TG 20:4_40:6

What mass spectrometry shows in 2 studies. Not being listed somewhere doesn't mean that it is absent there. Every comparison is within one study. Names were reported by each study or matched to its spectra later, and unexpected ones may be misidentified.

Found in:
liver (Mus musculus) — 1 study
liver tumor (Mus musculus) — 1 study

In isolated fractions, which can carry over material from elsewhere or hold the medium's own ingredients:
SH-SY5Y cells, endolysosomes (Homo sapiens) — 1 study

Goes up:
high fat diet vs control diet, both PBS injected, in liver of adult male C57BL/6N mice: 10x (n=4)
tumor vs adjacent liver, high fat diet with diethylnitrosamine, in hepatocellular carcinoma tumor tissue of adult male C57BL/6N mice vs liver of adult male C57BL/6N mice: 5.1x (n=4)